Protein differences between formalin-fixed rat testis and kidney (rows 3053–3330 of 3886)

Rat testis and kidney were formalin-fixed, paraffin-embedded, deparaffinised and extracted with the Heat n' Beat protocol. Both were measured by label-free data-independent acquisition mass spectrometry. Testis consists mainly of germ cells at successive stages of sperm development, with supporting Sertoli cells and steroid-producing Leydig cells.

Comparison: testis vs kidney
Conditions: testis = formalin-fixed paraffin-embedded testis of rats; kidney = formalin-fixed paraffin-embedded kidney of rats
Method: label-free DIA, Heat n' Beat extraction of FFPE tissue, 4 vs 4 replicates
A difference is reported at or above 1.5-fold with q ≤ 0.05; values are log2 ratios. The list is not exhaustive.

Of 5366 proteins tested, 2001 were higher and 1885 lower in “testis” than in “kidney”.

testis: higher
Cwc15 (Spliceosome-associated protein CWC15 homolog) [Q5BJP2]: +0.9; Spart (Spartin) [E9PT90]: +0.9; Plbd2 (Putative phospholipase B-like 2) [Q4QQW8]: +0.9; Set (Protein SET) [Q63945]: +0.9; Polr2e (DNA-directed RNA polymerases I, II, and III subunit RPABC1) [B0BNE2]: +0.9; Aox3 (Aldehyde oxidase 3) [Q5QE80]: +0.9; Ddx6 (Probable ATP-dependent RNA helicase DDX6) [D3ZD73]: +0.9; Tamm41 (Phosphatidate cytidylyltransferase, mitochondrial) [D3ZKT0]: +0.9; Pdxdc1 (Pyridoxal-dependent decarboxylase domain-containing protein 1) [A0A1W2Q6L1]: +0.9; Sf3b4 (Splicing factor 3B subunit 4) [Q6AYL5]: +0.9; Trmt6 (tRNA (adenine(58)-N(1))-methyltransferase non-catalytic subunit TRM6) [D3ZVK3]: +0.9; Lsm5 (U6 snRNA-associated Sm-like protein LSm5) [D3ZBJ0]: +0.9; Psma5 (Proteasome subunit alpha type) [Q6P9V6]: +0.9; LOC100911361 (Heterogeneous nuclear ribonucleoprotein A3) [D4A6A2]: +0.9; Mtpn (Myotrophin) [P62775]: +0.9; Eif2b3 (Translation initiation factor eIF2B subunit gamma) [P70541]: +0.9; Sf3b5 (Splicing factor 3B subunit 5) [D4A5T1]: +0.9; Pabpc2 (Poly(A) binding protein, cytoplasmic 2) [D4A233]: +0.9; Qsox1 (Sulfhydryl oxidase 1) [Q6IUU3]: +0.9.
Exosc6 (Exosome complex component MTR3) [D3ZW38]: +0.9; Stx18 (Syntaxin-18) [Q68FW4]: +0.9; Cfdp1 (Craniofacial development protein 1) [Q75UQ2]: +0.9; Hdgf (Hepatoma-derived growth factor) [Q8VHK7]: +0.9; Supt6h (Transcription elongation factor SPT6) [A0A0G2K0J0]: +0.9; Nmd3 (60S ribosomal export protein NMD3) [B1WC44]: +0.9; Psap (Prosaposin) [P10960]: +0.9; Sec22b (Vesicle-trafficking protein SEC22b) [Q4KM74]: +0.9; Tyms (Thymidylate synthase) [P45352]: +0.9; Vdac2 (Non-selective voltage-gated ion channel VDAC2) [P81155]: +0.9; Tuba4a (Tubulin alpha-4A chain) [Q5XIF6]: +0.9; Stk4 (Serine/threonine kinase 4) [A0A8I5ZJB8]: +0.9; Ube2n (Ubiquitin-conjugating enzyme E2 N) [Q9EQX9]: +0.9; Zc3h15 (Zinc finger CCCH domain-containing protein 15) [Q6U6G5]: +0.9; Lrrc40 (Leucine rich repeat containing 40) [G3V7I7]: +0.9; Ano10 (Anoctamin) [A0A8I5ZUI2]: +0.9; Cdv3 (Protein CDV3 homolog) [Q5XIM5]: +0.9; Parg (poly(ADP-ribose) glycohydrolase) [G3V8M8]: +0.9; Ngly1 (Peptide-N(4)-(N-acetyl-beta-glucosaminyl)asparagine amidase) [Q5XI55]: +0.9.
Sf3a2 (Splicing factor 3A subunit 2) [Q6AXT8]: +0.9; Fam114a2 (Family with sequence similarity 114, member A2) [A0A8I6APK7]: +0.9; Twf2 (Twinfilin actin-binding protein 2) [B0BMY7]: +0.9; Luc7l2 [A0A8I6A5U6]: +0.9; Banf1 (Barrier-to-autointegration factor) [Q9R1T1]: +0.9; Pudp (Pseudouridine-5'-phosphatase) [D3ZEH4]: +0.9; Pithd1 (PITH domain-containing protein 1) [A0A8I6AJ04]: +0.9; Dcun1d1 [A0A0G2K8D6]: +0.9; Ube3a (Ubiquitin-protein ligase E3A) [A0A8I5ZM14]: +0.9; Zfp326 (DBIRD complex subunit ZNF326) [A0A096MKE5]: +0.9; Hnrnpa2b1 (Heterogeneous nuclear ribonucleoproteins A2/B1) [F1LNF1]: +0.9; Prpf3 (Pre-mRNA processing factor 3) [A0A0G2JTI7]: +0.9; Kat7 (Histone acetyltransferase KAT7) [Q810T5]: +0.9; Zmiz2 (Zinc finger, MIZ-type containing 2) [A0A0G2JUU0]: +0.9; Magoh (Protein mago nashi homolog) [Q27W02]: +0.9; Psma2 (Proteasome subunit alpha type-2) [P17220]: +0.9; Tnpo3 (Transportin 3) [A0A8I6G251]: +0.9; Srsf6 (Serine/arginine-rich splicing factor 6) [G3V6S8]: +0.9; Ube2g2 [A0A8I5Y9U8]: +0.9.
Gga3 (ADP-ribosylation factor-binding protein GGA3) [A0A0G2JV04]: +0.9; Psma4 (Proteasome subunit alpha type-4) [P21670]: +0.9; Lsm12 (LSM12 homolog) [A0A8I6GM11]: +0.9; Gda (Guanine deaminase) [Q9WTT6]: +0.9; Naa35 (N-alpha-acetyltransferase 35, NatC auxiliary subunit) [Q6DKG0]: +0.9; Naa25 (N(alpha)-acetyltransferase 25, NatB auxiliary subunit) [A0A0G2K9Q3]: +0.9; Spcs2 (Signal peptidase complex subunit 2) [D3ZD11]: +0.8; Ncl (Nucleolin) [P13383]: +0.8; Erlec1 (Endoplasmic reticulum lectin) [D3ZF97]: +0.8; Gmfg (Glia maturation factor gamma) [Q80T18]: +0.8; Rtca (RNA 3'-terminal phosphate cyclase) [Q68FS8]: +0.8; Naa15 (N(alpha)-acetyltransferase 15, NatA auxiliary subunit) [A0A8I6A145]: +0.8; Snrpb2 (Small nuclear ribonucleoprotein polypeptide B2) [A0A8I6GAM2]: +0.8; Scaf4 (SR-related CTD-associated factor 4) [A0A8L2QMU1]: +0.8; Impa1 (Inositol-1-monophosphatase) [F1M978]: +0.8; Hip1 (Huntingtin-interacting protein 1) [A0A8I5Y6T0]: +0.8; Elp3 [A0A8I5ZZ89]: +0.8; Mre11 (Double-strand break repair protein MRE11) [Q9JIM0]: +0.8; Smc3 (Structural maintenance of chromosomes protein) [F1LQB2]: +0.8.
Ralgapb (Ral GTPase activating protein non-catalytic subunit beta) [A0A0G2K0K8]: +0.8; Ubac1 (Ubiquitin-associated domain-containing protein 1) [Q5XIR9]: +0.8; Psmd2 (26S proteasome non-ATPase regulatory subunit 2) [Q4FZT9]: +0.8; Upf1 (Regulator of nonsense transcripts 1) [A0A0U1RS25]: +0.8; Zc3h7b (Zinc finger CCCH-type containing 7B) [A0A0G2K214]: +0.8; Phf5a (PHD finger-like domain-containing protein 5A) [P83871]: +0.8; Rfx1 (Regulatory factor X1) [A0A8I5XWQ1]: +0.8; Tcea1 (Transcription elongation factor A protein 1) [Q4KLL0]: +0.8; Taf5 (Transcription initiation factor TFIID subunit 5) [D3ZH66]: +0.8; Nup54 (Nuclear pore complex protein Nup54) [P70582]: +0.8; Pkm (Pyruvate kinase) [A0A8L2Q7B9]: +0.8; Ubqln1 (Ubiquilin 1) [A0A8I5ZXD7]: +0.8; Rabgap1l (RAB GTPase activating protein 1-like) [A0A8I6G9C0]: +0.8; Srp9 (Signal recognition particle 9 kDa protein) [D4A511]: +0.8; Ddx17 [A0A096MIX2]: +0.8; Cyp2t1 (unspecific monooxygenase) [A0A0G2K2P4]: +0.8; Kxd1 (KxDL motif-containing protein 1) [A0A8I6G5G7]: +0.8; Ttc39b (Tetratricopeptide repeat protein 39B) [D3ZC96]: +0.8; Aldh3b1 (Aldehyde dehydrogenase) [A0A0G2K7W2]: +0.8.
Ypel5 [A0A8I5ZWD7]: +0.8; Gba2 (Non-lysosomal glucosylceramidase) [D4A6U0]: +0.8; Dctn4 (Dynactin subunit 4) [Q9QUR2]: +0.8; Cops7a (COP9 signalosome subunit 7A) [A0A8I5ZU93]: +0.8; Nrbp1 (Nuclear receptor binding protein 1) [A0A8I5ZTU0]: +0.8; Nutf2 (Nuclear transport factor 2) [P61972]: +0.8; Ldhc (L-lactate dehydrogenase C chain) [P19629]: +0.8; Ube2d3 (Ubiquitin-conjugating enzyme E2 D3) [P61078]: +0.8; Pam16 (Presequence translocase associated motor 16) [A0A8I5ZMD9]: +0.8; Hm13 (MCTS family member 2) [A0A8I5Y7G8]: +0.8; Tfip11 (Tuftelin-interacting protein 11) [Q5U2Y6]: +0.8; Strn4 (Striatin 4) [A0A8I6AK86]: +0.8; Ap3s1 (Adaptor related protein complex 3 subunit sigma 1) [A0A8I6A1F2]: +0.8; Mark2 (non-specific serine/threonine protein kinase) [A0A0G2K6X6]: +0.8; Polr2b (DNA-directed RNA polymerase subunit beta) [G3V8Y5]: +0.8; Zdhhc13 [A0A0G2K6A7]: +0.8; Trappc11 (Trafficking protein particle complex subunit 11) [A0A0G2K1K5]: +0.8; Eed [A0A8I6A2I3]: +0.8; Tmem43 (Transmembrane protein 43) [Q5XIP9]: +0.8.
Nxf1 (Nuclear RNA export factor 1) [A0A8I5ZVD9]: +0.8; Wdr37 (WD repeat-containing protein 37) [A0A8I6GF74]: +0.8; Nup88 (Nuclear pore complex protein Nup88) [O08658]: +0.8; Hopx (Homeodomain-only protein) [Q78ZR5]: +0.8; Khsrp (Far upstream element-binding protein 2) [Q99PF5]: +0.8; Psmb1 (Proteasome subunit beta) [A0A8I5ZZZ8]: +0.8; Usp14 (Ubiquitin carboxyl-terminal hydrolase) [A0A0G2JVV5]: +0.8; Aimp1 [A0A8I6A263]: +0.8; Pgrmc2 (Membrane-associated progesterone receptor component 2) [Q5XIU9]: +0.8; Slc25a30 (Kidney mitochondrial carrier protein 1) [Q5PQM9]: +0.8; Pdap1 (28 kDa heat- and acid-stable phosphoprotein) [Q62785]: +0.8; Prpf40a (Pre-mRNA-processing factor 40 homolog A) [D3ZJ92]: +0.8; Psma8 (Proteasome subunit alpha type) [F1M6I7]: +0.8; Psmb2 (Proteasome subunit beta type-2) [P40307]: +0.8; Pop1 (POP1 homolog, ribonuclease P/MRP subunit) [A0A0G2K4R5]: +0.8; Pfn2 (Profilin-2) [Q9EPC6]: +0.8; Psma1 (Proteasome subunit alpha type-1) [P18420]: +0.8; Bpnt1 (3'(2'),5'-bisphosphate nucleotidase 1) [Q9Z1N4]: +0.8; Srrt (Arsenite-resistance protein 2) [A0A8I6AM26]: +0.8.
Wbp2 (WW domain binding protein 2) [G3V721]: +0.8; P3h1 (Prolyl 3-hydroxylase 1) [Q9R1J8]: +0.8; Naxe (NAD(P)H-hydrate epimerase) [B0BNM1]: +0.8; Unc119 (Protein unc-119 homolog A) [Q62885]: +0.8; Galk1 (Galactokinase) [A0A8I6ARU6]: +0.8; Smu1 (WD40 repeat-containing protein SMU1) [A0A8I6AJD8]: +0.8.

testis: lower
Cltb (Clathrin light chain B) [P08082]: -1.0; Rap1gds1 (Rap1 GTPase-GDP dissociation stimulator 1) [A0A0G2K1D2]: -1.0; Mdp1 (Magnesium-dependent phosphatase 1) [D4A4U3]: -1.0; Ak1 (Adenylate kinase isoenzyme 1) [P39069]: -1.0; Mat2a (S-adenosylmethionine synthase) [A0A8I6ALA1]: -1.0; Dnajc13 (DnaJ heat shock protein family (Hsp40) member C13) [A0A8I6AFJ7]: -1.0; Stxbp3 (Syntaxin binding protein 3) [A0A8I6AMM9]: -1.0; Bcl2l1 (Bcl-2-like protein 1) [P53563]: -1.0; Nhlrc2 (NHL repeat-containing protein 2) [A0A8I6APX7]: -1.0; Epb41l5 (Band 4.1-like protein 5) [Q5FVG2]: -1.0; Mrps17 [D3ZTR1]: -1.0; Pals1 (Protein PALS1) [B4F7E7]: -1.0; Mgmt (Methylated-DNA--protein-cysteine methyltransferase) [P24528]: -1.0; Eif1ax (Eukaryotic translation initiation factor 4C) [A0A8I6A8I7]: -1.0.
Mrpl14 (Large ribosomal subunit protein uL14m) [A0A8I5Y1W9]: -1.0; Fdx2 (Ferredoxin-2, mitochondrial) [D4A8N2]: -1.0; Hook3 (Protein Hook homolog 3) [A0A8I5ZWS4]: -1.0; Q5M951 (UPF0688 protein C1orf174 homolog): -1.0; Cd48 (CD48 antigen) [P10252]: -1.0; Cfh (Complement factor H) [G3V9R2]: -1.0; C5 (Complement C5) [A0A8I5ZDN9]: -1.0; Itsn2 (Intersectin 2) [A0A8I6A8K6]: -1.0; Aldh5a1 (Succinate-semialdehyde dehydrogenase, mitochondrial) [P51650]: -1.0; Mrpl3 (Large ribosomal subunit protein uL3m) [A0A8I5ZM82]: -1.0; Mrps22 (Mitochondrial ribosomal protein S22) [Q0D2L2]: -1.0; Exoc3 (Exocyst complex component 3) [Q62825]: -1.0; Hp1bp3 (Heterochromatin protein 1-binding protein 3) [Q6P747]: -1.0; Mrpl32 (Large ribosomal subunit protein bL32m) [D4AEG6]: -1.0.
Myl6 (Myosin light polypeptide 6) [Q64119]: -1.0; Stam (Signal transducing adaptor molecule) [B5DF55]: -1.0; Smc1a (Structural maintenance of chromosomes protein 1A) [Q9Z1M9]: -1.0; Tars2 (Threonine--tRNA ligase, mitochondrial) [Q68FW7]: -1.0; Nfkb1 (Nuclear factor NF-kappa-B p105 subunit) [A0A8I5ZTP7]: -1.0; Tmem109 (Voltage-gated monoatomic cation channel TMEM109) [Q6AYQ4]: -1.0; Ogt [A0A0G2K3V4]: -1.0; Timm17b (Translocase of inner mitochondrial membrane 17b) [A0A8J8XD91]: -1.0; Vat1 (Synaptic vesicle membrane protein VAT-1 homolog) [Q3MIE4]: -1.0; Col15a1 (Collagen type XV alpha 1 chain) [A0A0G2JV12]: -1.0; Tmed8 [A0A8I5ZNC2]: -1.0; Cyb5b (Cytochrome b5 type B) [P04166]: -1.0; Serpina4 [A0A8I5ZZZ2]: -1.0; Mrps14 [A0A8I6AMX3]: -1.0.
Emc4 (ER membrane protein complex subunit 4) [D4A0W1]: -1.0; Macroh2a1 (Core histone macro-H2A.1) [Q02874]: -1.0; Itprid2 (ITPR interacting domain containing 2) [A0A8I5ZTD5]: -1.0; Ece1 (Endothelin-converting enzyme 1) [P42893]: -1.0; Utrn (Utrophin) [G3V7L1]: -1.0; Mrpl27 [A0A8I6ACN2]: -1.0; Washc5 (WASH complex subunit 5) [F1M1B3]: -1.0; Ptgr3 (15-oxoprostaglandin 13-reductase) [D4A264]: -1.0; Washc2 (WASH complex subunit 2) [Q80X08]: -1.0; Commd3 (COMM domain-containing protein 3) [Q6P9U3]: -1.0; Mrpl18 (Large ribosomal subunit protein uL18m) [A0A8I5Y0J7]: -1.0; Emc3 (ER membrane protein complex subunit 3) [Q5U2V8]: -1.0; Ap2s1 (AP-2 complex subunit sigma) [P62744]: -1.0; S100a6 (Protein S100-A6) [P05964]: -1.0.
Gpd1 (Glycerol-3-phosphate dehydrogenase [NAD(+)], cytoplasmic) [O35077]: -1.0; Rabggta (Geranylgeranyl transferase type-2 subunit alpha) [Q08602]: -1.0; Lamb2 (Laminin subunit beta-2) [P15800]: -1.0; Lratd2 (LRAT domain containing 2) [D3ZV96]: -1.0; Rac1 (Ras-related C3 botulinum toxin substrate 1) [Q6RUV5]: -1.0; Mrpl41 (Large ribosomal subunit protein mL41) [Q5BJX1]: -1.0; Pglyrp2 (Peptidoglycan recognition protein 2) [M0R485]: -1.0; Pnkd (PNKD metallo-beta-lactamase domain containing) [D3ZXB0]: -1.0; Itih3 (Inter-alpha-trypsin inhibitor heavy chain H3) [A0A8I6GKX5]: -1.0; Retsat (All-trans-retinol 13,14-reductase) [A0A8I6A1R3]: -1.0; Mlf2 (Myeloid leukemia factor 2) [A0A0G2K8Z8]: -1.0; Spta1 (Spectrin alpha chain, erythrocytic 1) [D4A678]: -1.0; Wdr1 (WD repeat-containing protein 1) [Q5RKI0]: -1.0; Hdlbp [Q3KRF2]: -1.0.
Wwp1 (NEDD4-like E3 ubiquitin-protein ligase WWP1) [F7FIK1]: -1.0; Llgl1 (Lethal(2) giant larvae protein homolog 1) [G3V6I1]: -0.9; Specc1 (Sperm antigen with calponin homology and coiled-coil domains 1) [A0A0G2K5D7]: -0.9; Snx6 (Sorting nexin) [A0A8I5ZS69]: -0.9; Acsl4 (Long-chain-fatty-acid--CoA ligase 4) [O35547]: -0.9; Pafah2 (Platelet-activating factor acetylhydrolase 2, cytoplasmic) [P83006]: -0.9; Copg1 (Coatomer subunit gamma-1) [Q4AEF8]: -0.9; Mug6 (C3 and PZP-like, alpha-2-macroglobulin domain containing 8) [A0A8I6AMC9]: -0.9; Dusp23 (Dual specificity protein phosphatase 23) [D3ZRL3]: -0.9; C2 (Complement C2) [A0A8J8XKZ6]: -0.9; Gnpda1 (Glucosamine-6-phosphate isomerase) [A0A8I6AB87]: -0.9; Dync2i1 (Dynein 2 intermediate chain 1) [A0A0G2K1X3]: -0.9; Crk (Adapter molecule crk) [Q63768]: -0.9; Rock1 (Rho-associated protein kinase 1) [Q63644]: -0.9.
Postn (Periostin) [A0A0G2K692]: -0.9; Zc3hav1 (Zinc finger CCCH-type antiviral protein 1) [F7F0B1]: -0.9; Akr1e2 (1,5-anhydro-D-fructose reductase) [Q5U1Y4]: -0.9; Mrpl49 (Large ribosomal subunit protein mL49) [A0A8I6AG94]: -0.9; Mrpl58 (Large ribosomal subunit protein mL62) [A0A8I6GEF9]: -0.9; Tubb6 [Q4QQV0]: -0.9; Rragc (Ras-related GTP-binding protein) [Q0D2L6]: -0.9; Vars2 (Valine--tRNA ligase, mitochondrial) [Q6MG21]: -0.9; Sec23b (Protein transport protein SEC23) [A0A8I5ZKS5]: -0.9; Abcd3 (ATP-binding cassette sub-family D member 3) [P16970]: -0.9; Nagk (N-acetyl-D-glucosamine kinase) [P81799]: -0.9; Cpne1 (Copine-1) [D4A1R8]: -0.9; Nat2 (arylamine N-acetyltransferase) [A0A8I5ZLT4]: -0.9; Ndufaf3 (NADH dehydrogenase [ubiquinone] 1 alpha subcomplex assembly factor 3) [O08776]: -0.9.
Serpina3n (Serine protease inhibitor A3N) [P09006]: -0.9; Lama4 (Laminin subunit alpha-4) [F1LTF8]: -0.9; Hrasl1 (small monomeric GTPase) [A0A8I6AHV4]: -0.9; Mrpl40 (Large ribosomal subunit protein mL40) [P83565]: -0.9; Mrpl10 (Large ribosomal subunit protein uL10m) [P0C2C4]: -0.9; Mrpl16 (Large ribosomal subunit protein uL16m) [Q5M818]: -0.9; Wdr13 (WD repeat domain 13) [G3V6Q3]: -0.9; Scaf11 (SR-related CTD-associated factor 11) [A0A8I6GKB6]: -0.9; Hccs (Holocytochrome c-type synthase) [D3ZL85]: -0.9; Mrpl11 (Large ribosomal subunit protein uL11m) [A0A0G2JYU2]: -0.9; Pgd (6-phosphogluconate dehydrogenase, decarboxylating) [P85968]: -0.9; M6pr (Cation-dependent mannose-6-phosphate receptor) [Q6AY20]: -0.9; Akr1b10 (aldose reductase) [Q6AY99]: -0.9; Tpp1 (Tripeptidyl-peptidase 1) [Q9EQV6]: -0.9.
Apeh (Acylamino-acid-releasing enzyme) [P13676]: -0.9; Atad3a (ATPase family AAA domain-containing protein 3A) [Q3KRE0]: -0.9; Mrps34 (SplA/ryanodine receptor domain and SOCS box containing 3) [D4ABM5]: -0.9; A1i3 (Alpha-1-inhibitor 3) [P14046]: -0.9; Ldhb (L-lactate dehydrogenase B chain) [P42123]: -0.9; Mrpl45 (Large ribosomal subunit protein mL45) [A0A8I5ZTB9]: -0.9; Actb (Actin, cytoplasmic 1) [P60711]: -0.9; C9 (Complement component C9) [Q62930]: -0.9; ENSRNOG00000066380 (Ig-like domain-containing protein) [A0A0G2K828]: -0.9; Nme2 (Nucleoside diphosphate kinase B) [P19804]: -0.9; Slc30a1 (Proton-coupled zinc antiporter SLC30A1) [Q62720]: -0.9; Nfix (Nuclear factor 1) [A0A8I6G7L6]: -0.9; Ptcd3 (Small ribosomal subunit protein mS39) [A0A8I6ANP8]: -0.9; Prdx1 (Peroxiredoxin-1) [Q63716]: -0.9.
Prkacb (cAMP-dependent protein kinase catalytic subunit beta) [P68182]: -0.9; Asah1 (Acid ceramidase) [Q6P7S1]: -0.9; Lypla1 (Acyl-protein thioesterase 1) [P70470]: -0.9; Clpp (ATP-dependent Clp protease proteolytic subunit) [M0RAD5]: -0.9; Map2k1 (Dual specificity mitogen-activated protein kinase kinase 1) [Q01986]: -0.9; Casp1 (Caspase-1) [P43527]: -0.9; Capza3 (F-actin-capping protein subunit alpha-3) [Q9WUV6]: -0.9; Snd1 (Staphylococcal nuclease domain-containing protein 1) [Q66X93]: -0.9; Asmtl (Acetylserotonin O-methyltransferase-like) [A0A8I6AKB0]: -0.9; Spata21 (Spermatogenesis-associated protein 21) [Q68A65]: -0.9; Mpc2 (Mitochondrial pyruvate carrier 2) [P38718]: -0.9; Usp10 (Ubiquitin carboxyl-terminal hydrolase 10) [Q3KR59]: -0.9; Rad21 (RAD21 cohesin complex component) [F7EK71]: -0.9.